**Spatacsin (SPG11) in Homo sapiens**

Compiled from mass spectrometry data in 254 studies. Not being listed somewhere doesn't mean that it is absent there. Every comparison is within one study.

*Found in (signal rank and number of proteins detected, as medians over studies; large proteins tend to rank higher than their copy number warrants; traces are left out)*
* carotid atherosclerotic plaque	no. 570 of 4400 (1 study)
* prostate tumor orthograft (Homo sapiens with Mus musculus)	no. 550 of 3000 (1 study)
* hCMEC/D3 cells	no. 780 of 3200 (1 study)
* D283 Med cells	no. 1700 of 9600 (1 study)
* intestinal epithelial cell monolayers	no. 1300 of 5500 (1 study)
* SK-MEL-28 cells	no. 2100 of 11000 (1 study)
* iPSC-derived microglia	no. 1700 of 6700 (2 studies, 1200 to 2200)
* kidney tubular epithelial cells	no. 2100 of 9200 (1 study)
* MEL202 R625G-DEG cells	no. 2000 of 7900 (1 study)
* TEX cells	no. 1900 of 6800 (1 study)
* LS180 cells	no. 2400 of 11000 (1 study)
* meninges	no. 1400 of 3100 (1 study)
* NALM-6 cells	no. 2300 of 8100 (1 study)
* medulla oblongata	no. 1400 of 2900 (1 study)
* THP-1 macrophages (Homo sapiens with Vaccinia virus)	no. 2300 of 7200 (1 study)
* UPMD2 cells	no. 1600 of 3200 (1 study)
* iPSC-derived macrophages	no. 2400 of 7200 (2 studies, 1900 to 2900)
* MNT-1 cells	no. 2200 of 5800 (2 studies, 690 to 3600)
* monocyte-derived macrophages	no. 2300 of 5800 (2 studies, 2100 to 2400)
* macrophages	no. 1900 of 3900 (1 study)
* pleura	no. 2300 of 5500 (1 study)
* JJN-3 cells	no. 2800 of 8400 (1 study)
* BeWo b30 cells	no. 1900 of 4000 (1 study)
* OCI-Ly1 cells	no. 2800 of 7900 (1 study)
* bone marrow mesenchymal progenitor cells	no. 1800 of 3500 (1 study)
* mesenchymal stem cells	no. 2500 of 6300 (1 study)
* renal proximal tubular epithelial cells	no. 2800 of 7500 (1 study)
* 1321N1 cells	no. 3400 of 11000 (1 study)
* lentoid bodies	no. 3200 of 8700 (1 study)
* renal proximal tubular epithelial cells (Homo sapiens with BK polyomavirus)	no. 3000 of 7500 (1 study)
* cardiac endothelial cells	no. 3100 of 8400 (1 study)
* NCI-H929 cells	no. 3200 of 8500 (1 study)
* cultured breast cell line	no. 2900 of 6900 (1 study)
* iPSC-derived neural cells	no. 3100 of 8300 (1 study)
* Jurkat cells	no. 2900 of 7100 (4 studies, 1000 to 5400)
* retinal pigment epithelium	no. 2900 of 7100 (1 study)
* KBM-7 cells	no. 3000 of 7500 (1 study)
* anus	no. 1800 of 2600 (1 study)
* placenta barrier model	no. 2900 of 7000 (1 study)
* brain microvascular endothelial cells	no. 2400 of 4500 (2 studies, 2200 to 2500)
* organotypic epidermis	no. 2900 of 6700 (1 study)
* iPSC-derived astrocytes (Homo sapiens with JC polyomavirus)	no. 3100 of 7600 (1 study)
* enteroids	no. 2800 of 6300 (1 study)
* blood outgrowth endothelial cells	no. 3300 of 8300 (1 study)
* kidney endothelial cells	no. 3300 of 8500 (1 study)
* tumor pericytes	no. 2700 of 5600 (1 study)
* hippocampus	no. 2400 of 4200 (1 study)
* lung endothelial cells	no. 3400 of 8500 (1 study)
* OVCAR-8 cells	no. 2900 of 6000 (1 study)
* synovial membrane	no. 3100 of 7000 (1 study)
* GP2d cells	no. 3100 of 6700 (1 study)
* EBC-1 cells	no. 3200 of 7100 (1 study)
* liver endothelial cells	no. 3500 of 8400 (1 study)
* RC-K8 cells	no. 3400 of 7800 (1 study)
* colorectal adenoma	no. 2800 of 5200 (2 studies, 2300 to 3300)
* brain endothelial cells	no. 3600 of 8500 (1 study)
* AML cells	no. 3000 of 6000 (1 study)
* T2 cells	no. 2700 of 4700 (1 study)
* K562 cells	no. 3200 of 6400 (8 studies, middle half 2800 to 3800)
* urothelial cells (Homo sapiens with BK polyomavirus)	no. 3400 of 7500 (1 study)
* MIA PaCa-2 cells	no. 3200 of 6500 (2 studies, 2400 to 4100)
* aortic endothelial cells	no. 3700 of 8600 (1 study)
* T47D cells	no. 3000 of 5600 (1 study)
* DAOY cells	no. 3400 of 7000 (1 study)
* K029A cells	no. 3300 of 6600 (1 study)
* induced neurons	no. 3700 of 8100 (2 studies, 2700 to 4600)
* SEM cells	no. 3700 of 8100 (1 study)
* urothelial cells	no. 3600 of 7500 (1 study)
* dermal microvascular endothelial cells	no. 3300 of 6500 (1 study)
* LM2 cells	no. 3600 of 7400 (1 study)
* glioblastoma cells	no. 3500 of 6900 (2 studies, 2100 to 4800)
* coronary artery smooth muscle cells	no. 2700 of 4000 (1 study)
* foreskin fibroblasts	no. 3600 of 7200 (1 study)
* mesangial cells	no. 3500 of 6800 (1 study)
* PC-3 cells	no. 3900 of 8300 (2 studies, 3800 to 4000)
* Caco-2 cells	no. 3300 of 6000 (2 studies, 2900 to 3800)
* valve interstitial cells	no. 3700 of 7600 (1 study)
* MCF7 cells	no. 3500 of 6600 (7 studies, 810 to 6000)
* HFFF-TERT fibroblasts (Homo sapiens with Human betaherpesvirus 5)	no. 3600 of 7000 (2 studies, 3100 to 4200)
* iPSC-derived neuronal cells	no. 3800 of 7600 (1 study)
* embryoid bodies	no. 3700 of 7200 (1 study)
* blood neutrophils	no. 3100 of 5000 (1 study)
* HMC3 cells	no. 4000 of 8200 (1 study)
* LS1034 cells	no. 3900 of 7900 (1 study)
* SH-SY5Y cells	no. 4200 of 9000 (6 studies, 1600 to 5900)
* iPSC-derived myoblasts	no. 3400 of 5700 (1 study)
* MM.1S cells	no. 4100 of 8300 (1 study)
* skin	no. 3300 of 5400 (1 study)
* A375 cells	no. 3500 of 6000 (3 studies, 510 to 4700)
* 1BR3-hTERT cells	no. 3900 of 7400 (1 study)
* TIG-3 cells	no. 3700 of 6700 (1 study)
* HEK293 cells	no. 3900 of 7600 (8 studies, middle half 3400 to 4300)
* cultured adipocytes	no. 3500 of 6000 (1 study)
* embryonic stem cells	no. 4300 of 9000 (3 studies, 3400 to 4500)
* lung	no. 4500 of 9800 (2 studies, 3400 to 5600)
* U937 cells	no. 3900 of 7300 (1 study)
* iPSC-derived retinal pigment epithelium	no. 4000 of 7600 (1 study)
* pancreatic tumor	no. 4100 of 8200 (2 studies, 3100 to 5200)
* ARPE-19 cells	no. 4200 of 8300 (1 study)
* thoracic aorta	no. 3800 of 6800 (1 study)
* U2OS cells	no. 4100 of 7800 (6 studies, 360 to 5300)
* induced pluripotent stem cells	no. 4100 of 7800 (10 studies, middle half 3700 to 5000)
* colorectal tumor	no. 4200 of 8000 (2 studies, 2500 to 5900)
* BT-549 cells	no. 4100 of 7500 (1 study)
* astrocytes (Homo sapiens with Severe acute respiratory syndrome coronavirus 2)	no. 3500 of 5600 (1 study)
* Huh7 cells (Homo sapiens with Severe acute respiratory syndrome coronavirus 2)	no. 4100 of 7600 (1 study)
* MDA-MB-468 cells	no. 4900 of 11000 (1 study)
* iPSC-derived astrocytes	no. 3900 of 6800 (3 studies, 3600 to 4100)
* head and neck squamous cell carcinoma tumor	no. 4600 of 9200 (1 study)
* HUVEC	no. 4500 of 8900 (2 studies, 3400 to 5600)
* WM239A cells	no. 4100 of 7200 (1 study)
* peripheral blood mononuclear cells	no. 3700 of 5900 (1 study)
* astrocytes (Homo sapiens with Human immunodeficiency virus 1 with Severe acute respiratory syndrome coronavirus 2)	no. 3600 of 5600 (1 study)
* U251 cells	no. 4000 of 6600 (2 studies, 3700 to 4200)
* pancreatic cancer cells	no. 4100 of 7000 (2 studies, 3300 to 5000)
* BT-20 cells	no. 4500 of 8100 (1 study)
* Mast97 cells	no. 4600 of 8700 (1 study)
* SCaBER cells	no. 3700 of 5400 (1 study)
* HEK293T cells	no. 4400 of 7700 (8 studies, middle half 3000 to 5000)
* iPSC-derived cardiomyocytes	no. 5300 of 11000 (1 study)
* melanoma cells	no. 4300 of 7400 (1 study)
* RKO cells	no. 4100 of 6500 (2 studies, 3400 to 4800)
* heart left ventricle	no. 3800 of 5500 (1 study)
* HCT116 cells	no. 4800 of 9000 (3 studies, 4100 to 4900)
* iPSC-derived midbrain progenitor cells	no. 4200 of 6700 (1 study)
* microglia	no. 4400 of 7200 (1 study)
* SK-BR-3 cells	no. 3800 of 5600 (1 study)
* GSC456 glioblastoma stem cells	no. 4300 of 7000 (1 study)
* proximal tubular epithelial cells	no. 4100 of 6400 (1 study)
* differentiated neural progenitor cells	no. 4000 of 5900 (1 study)
* MAST109 cells	no. 4800 of 8700 (1 study)
* HFFF2 cells (Homo sapiens with Human betaherpesvirus 5)	no. 4300 of 6800 (1 study)
* LNCaP cells	no. 4500 of 7600 (2 studies, 3800 to 5200)
* lymphoma cell lines	no. 5000 of 9100 (1 study)
* HAP1 cells	no. 4700 of 7900 (4 studies, 3600 to 5800)
* PANC-1 cells	no. 4800 of 8400 (1 study)
* tumor	no. 4200 of 6200 (1 study)
* SUM159PT cells	no. 4200 of 6400 (2 studies, 3900 to 4600)
* germinal vesicle oocytes	no. 4100 of 6000 (1 study)
* 2-cell embryo	no. 4100 of 6100 (1 study)
* KCNR cells	no. 5000 of 8700 (1 study)
* medulloblastoma	no. 4500 of 7200 (1 study)
* cholangiocytes	no. 4600 of 7500 (1 study)
* HEK293 Flp-In cells	no. 4900 of 8400 (1 study)
* synovial fibroblasts	no. 4200 of 6000 (1 study)
* white matter	no. 4500 of 6900 (1 study)
* iPSC-derived dopaminergic neurons	no. 5100 of 8800 (1 study)
* HFFF2 cells	no. 4400 of 6700 (1 study)
* HT-1080 cells	no. 5100 of 8900 (1 study)
* hTERT RPE-1 cells	no. 4800 of 7800 (2 studies, 4100 to 5500)
* CD34+ hematopoietic stem/progenitor cells	no. 4600 of 7000 (1 study)
* NCI-H2030 cells	no. 4300 of 6200 (1 study)
* MV4-11 cells	no. 5000 of 8100 (2 studies, 4400 to 5600)
* MDA-MB-231 cells	no. 5300 of 9300 (5 studies, 3200 to 5900)
* Ewing sarcoma cells	no. 4700 of 7300 (1 study)
* Ishikawa cells	no. 4600 of 6800 (1 study)
* prefrontal cortex	no. 5200 of 8500 (1 study)
* giant cell tumor of bone cells	no. 4700 of 7000 (1 study)
* iPSC-derived neurons	no. 5100 of 8200 (2 studies, 4400 to 5800)
* osteoblasts	no. 4700 of 7100 (1 study)
* AsPC-1 cells	no. 4600 of 6700 (1 study)
* A549 cells	no. 5200 of 8400 (4 studies, 2400 to 6000)
* bone marrow mesenchymal stem cells	no. 4800 of 7100 (1 study)
* PSN1 cells	no. 5400 of 8900 (1 study)
* OV231 cells	no. 4800 of 7200 (1 study)
* 293T cells	no. 5000 of 7600 (1 study)
* 293T cells (Homo sapiens with Severe acute respiratory syndrome coronavirus 2)	no. 5000 of 7600 (1 study)
* fibroblasts (Homo sapiens with Human betaherpesvirus 5)	no. 4800 of 6900 (1 study)
* 22Rv1 cells	no. 4900 of 7300 (1 study)
* HMy2.C1R cells	no. 5100 of 7700 (1 study)
* SaOS-2 cells	no. 4900 of 7000 (1 study)
* HT-29 cells	no. 5700 of 9400 (2 studies)
* HaCaT cells	no. 5700 of 9000 (2 studies, 5600 to 5800)
* T-ALL cells	no. 5200 of 7500 (1 study)
* SW620 cells	no. 5500 of 7900 (1 study)
* A549 cells (Homo sapiens with Influenza A virus)	no. 6000 of 8800 (2 studies, 5800 to 6300)

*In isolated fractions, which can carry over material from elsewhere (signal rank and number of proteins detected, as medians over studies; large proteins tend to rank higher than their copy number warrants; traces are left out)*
* angular gyrus, sarkosyl-insoluble fraction	no. 950 of 4000 (1 study)
* metastatic melanoma tissue, extracellular vesicles	no. 1200 of 6000 (1 study)

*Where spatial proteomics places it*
* cytosol	NCI-H2009 cells, SGBS preadipocytes, iNeurons

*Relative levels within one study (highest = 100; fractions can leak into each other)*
* pleura cancer cell lines 100, soft tissue cancer cell lines 74, central nervous system cancer cell lines 72, thyroid cancer cells 72, down to biliary tract cancer cell lines 37
* T47D cells 100, HCC1419 cells 84, CAL-51 cells 62, BT-20 cells 61, down to MDA-MB-157 cells 33
* CCRF-SB cells 100, COG-LL-356h cells 99, NALM-16 cells 95, TALL-104 cells 91, down to HPB-ALL cells 45

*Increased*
* primary human brain astrocytes cultured from healthy cortical tissue | SARS-CoV-2 infection vs mock | 1.5x (n=3)
* human Calu-3 cells | SARS-CoV-2 infection (24 h) vs mock | 1.5x (n=3)
* normal human dermal fibroblasts cultured in vitro | conversion into adipocyte-like cells vs non-converted fibroblasts | quantified only in Adipocyte-like (n=6)
* human HCT116 cells with auxin-inducible degron-tagged UPF1 | auxin-induced UPF1 depletion (12 h) vs DMSO | 1.7x (n=3)
* human HCT116 cells with auxin-inducible degron-tagged UPF1 | auxin-induced UPF1 depletion (15 h) vs DMSO | 2.1x (n=5)
* human HCT116 cells with auxin-inducible degron-tagged UPF1 | auxin-induced UPF1 depletion (18 h) vs DMSO | 1.9x (n=5)
* human HCT116 cells with auxin-inducible degron-tagged UPF1 | auxin-induced UPF1 depletion (24 h) vs DMSO | 2.2x (n=4)
* hepatic progenitor cells (day 9 of differentiation) derived from human embryonic stem cells | HNF4A SUMO consensus motif mutant (K365R, D367A) vs wild type, at day 9 | quantified only in Day 9 SUMO mutant (n=4)
* human hiPSC-derived Ngn2-induced neurons vs human hiPSCs | Ngn2-induced neurons (18 days) vs hiPSCs | 1.9x (n=2)
* human induced pluripotent stem cells 201B7 vs human dermal fibroblasts HDF1388 in culture | iPSC 201B7 vs parental dermal fibroblasts | 2.6x (n=3)
* human jejunal enteroids derived from adult stem cells | apical-out suspension culture vs Matrigel culture, both in differentiation medium for 6 days | 4x (n=4)
* membrane proteins from human lung adenocarcinoma cell lines | CL1-5 cell line vs CL1-0 cell line | 1.6x (n=3)
* human MCF10A cells | TGF-β1 (10 days) vs untreated | 1.9x (n=2)
* human MIA PaCa-2 pancreatic cancer cells | hydroxychloroquine vs water control | quantified only in HCQ (n=3)
* human MOLM-14 acute myeloid leukemia cells | crenolanib plus HPI-1 combination vs DMSO control | 1.4x (n=3)
* human PC3 prostate cancer cells vs human RWPE-1 benign prostate epithelial cells | PC3 prostate cancer cells vs benign RWPE-1 cells, both in MEM | 1.7x (n=3)
* human RC-K8 lymphoma cell clones | ZNF217 knockout vs wild type | 1.4x (n=4)
* human ReNcell neural stem cells differentiated into neurons | day 8 vs day 0 of neuronal induction, 2D culture | 1.5x (n=2)
* human ReNcell neural stem cells differentiated into neurons | day 18 vs day 0 of neuronal induction, 2D culture | 1.7x (n=2)
* human ReNcell neural stem cells differentiated into neurons | day 18 vs day 0 of neuronal induction, 3D culture | 1.4x (n=2)
* human SH-SY5Y neuroblastoma cells | differentiated vs undifferentiated, wild type | 1.8x (n=3)
* human SH-SY5Y neuroblastoma cells | differentiation for 10 days vs undifferentiated, wild type | 1.5x (n=3)
* human naive pluripotent stem cells differentiated in 2D culture toward trophectoderm | 2% DMSO vs N2B27 medium without DMSO | 1.6x

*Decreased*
* primary B cells isolated from human peripheral blood and cultured | EBV infection (2 days) vs uninfected | 1.4x (n=3)
* primary B cells isolated from human peripheral blood and cultured | EBV infection (4 days) vs uninfected | 1.4x (n=3)
* primary B cells isolated from human peripheral blood and cultured | EBV infection (7 days) vs uninfected | 1.4x (n=3)
* 10-week cortical organoids differentiated from human induced pluripotent stem cells vs human induced pluripotent stem cells (UCLiOO017-A-1 line) | cortical organoids (IDMA medium) vs undifferentiated iPSCs | quantified only in iPSC (n=3)
* cultured human cells | covalent PIN1 inhibitor CL41 vs DMSO | 1.7x (n=2)
* cultured human cells | covalent PIN1 inhibitor CL71 vs DMSO | 1.5x (n=2)
* human neocortex-derived neuroepithelial stem cell cultures | 60 days of differentiation vs undifferentiated stem cells | 1.6x (n=3)
* human neocortex-derived neuroepithelial stem cell cultures | 90 days of differentiation vs undifferentiated stem cells | 1.8x (n=3)
* human HEK293T cells | chronic heat stress 39 °C for 4 days vs 37 °C, Hsp90α knockout | 1.7x (n=3)
* lysosomes purified from human HEK293T cells | LYSET knockout vs wild type | 3.3x (n=3)
* proliferative early-passage human IMR90 lung fibroblasts | DMAG-17 (3 days) vs untreated | 2x (n=3)
* induced hepatocytes differentiated from human iPSCs in culture vs human induced pluripotent stem cells | induced hepatocytes vs iPSCs, both control | 1.6x (n=5)
* human KOLF2.1J iPSCs differentiated into neurons in culture | day 28 of neuronal differentiation vs undifferentiated iPSCs | 1.6x (n=5)
* human Ff-I01 iPSCs differentiated into hepatocyte-like cells in 2D culture | day 4 of differentiation vs day 0 iPSCs | 2x (n=2)
* human K029A melanoma cells | chronic BRAF-inhibitor resistant vs parental, both DMSO-treated | 2.1x (n=3)
* human LNCaP cells | compound T (48 h) vs DMSO | 2x (n=3)
* human MCF-7 breast cancer cells FACS-sorted from 3D spheroids | co-culture with neural progenitor cells vs spheroids alone | 1.6x (n=4)
* human MCF7 breast cancer cells | tamoxifen-resistant (TAMR) vs parental, both serum-starved and unstimulated | 1.8x (n=3)
* human PC3 cells | compound T (48 h) vs DMSO | 1.7x (n=3)

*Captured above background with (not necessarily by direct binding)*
* streptavidin pull-downs of biotinylated proteins from human cells with doxycycline-inducible TurboID fusions | RAF1-TurboID vs GFP-TurboID, both serum starved for 20 h | quantified only in RAF1 serum starved (n=3)
* streptavidin pull-downs of biotinylated proteins from human cells with doxycycline-inducible TurboID fusions | RAF1 catalytic domain-TurboID vs GFP-TurboID, both in full medium | 2.7x (n=3)
* streptavidin pull-downs of biotinylated proteins from human cells with doxycycline-inducible TurboID fusions | RAF1 catalytic domain-TurboID vs GFP-TurboID, both serum starved for 20 h | quantified only in CAT serum starved (n=3)
* streptavidin pull-downs of BN2-labeled proteins from human cells with doxycycline-inducible APEX2-ILK | APEX2-ILK induced vs not induced | 3.3x (n=3)
* streptavidin pull-downs of biotinylated proteins from human Flp-In T-REx HEK293 cells | TurboID-SCAPER pull-down vs untagged cells, both with combretastatin A4 | 2.1x (n=2)
* streptavidin pull-downs of APEX2-labelled proteins from human HEK293 cells expressing APEX2-fused constructs | wild-type TTP-APEX2 pull-down vs GFP-APEX2 pull-down | 2.1x (n=3)
* streptavidin pull-downs of biotinylated proteins from human Flp-In T-REx 293 cells expressing TurboID fusions | TurboID-TMEM192 vs cytosolic TurboID-NES, both after starvation and replenishment | 35x (n=3)
* streptavidin pull-downs of APEX2-biotinylated proteins from human HEK293T cells | lysosomal APEX2 (LAMP1) vs cytosolic APEX2 (NES) | 5.5x (n=3)
* RNA-binding protein pull-downs from human Jurkat T cells co-incubated with EVs from RBE cells | EV RNA-tagged pull-down vs control, 3 h co-incubation | 5.6x (n=3)
* RNA-binding protein pull-downs from human Jurkat T cells co-incubated with EVs from RBE cells | EV RNA-tagged pull-down vs control, 5 h co-incubation | 5.6x (n=3)
* streptavidin pull-downs of biotinylated proteins from human RKO cells expressing TurboID-TRIM52 vs streptavidin pull-downs of biotinylated proteins from human RKO cells expressing TurboID-EGFP | TurboID-TRIM52 pull-down vs TurboID-EGFP pull-down, both with epoxomicin | 4.6x (n=3)

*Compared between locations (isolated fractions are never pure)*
* Homo sapiens A549 cells | late vs early endosomes, infected without amphotericin B | 3.8x higher (n=3)
* Homo sapiens blood plasma | extracellular vesicles vs neat plasma | 3.1x higher (n=2, technical repeats)
* Homo sapiens CD4+ T cells | nucleus vs cytosol, resting cells | 3.4x lower (n=3)
* Homo sapiens CD4+ T cells | membrane/organelle fraction vs cytosol, resting cells | 2.1x lower (n=3)

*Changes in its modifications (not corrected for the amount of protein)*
* S1958 phosphorylation (Q96JI7): human OVCAR5 ovarian cancer cells | cisplatin for 24 h vs untreated, V5-CT45 cells | 6.2x higher (n=4)
* S1961 phosphorylation (Q96JI7): human OVCAR5 ovarian cancer cells | cisplatin for 24 h vs untreated, V5-CT45 cells | 2.3x higher (n=4)
* S1961 phosphorylation (Q96JI7): human U251 glioblastoma cells | 10 µM ALGERNON (72 h) vs untreated | 2.5x lower (n=4)
* S563 phosphorylation (Q96JI7): human cardiac myocytes (HCM) in culture | 10% serum (10 min) vs untreated | 10x higher (n=4)
* S563 phosphorylation (Q96JI7): human DLD-1 cells | 10% serum (10 min) vs untreated | 31x higher (n=4)